**Ccdc58 Protein MIX23, Drosophila melanogaster**

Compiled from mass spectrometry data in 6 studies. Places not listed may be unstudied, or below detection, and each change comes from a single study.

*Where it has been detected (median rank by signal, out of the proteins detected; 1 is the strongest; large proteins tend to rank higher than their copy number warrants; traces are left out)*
• flight muscle	#1100 of 2200 (1 study)
• testis	#2100 of 5700 (1 study)
• larva	#2300 of 5100 (2 studies, 2200 to 2300)
• prepupa	#2700 of 6900 (1 study)

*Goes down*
• P. entomophila infection (6 h) vs uninfected [dissected guts of adult male Drosophila melanogaster]: 1.6x (n=5)
• P. entomophila infection (16 h) vs uninfected [dissected guts of adult male Drosophila melanogaster]: 1.7x (n=5)
• P. entomophila infection (16 h) vs uninfected [dissected guts of adult female Drosophila melanogaster]: 2.9x (n=5)

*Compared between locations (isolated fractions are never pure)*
• jump muscle vs flight muscle [Drosophila melanogaster]: 3.8x lower (n=2)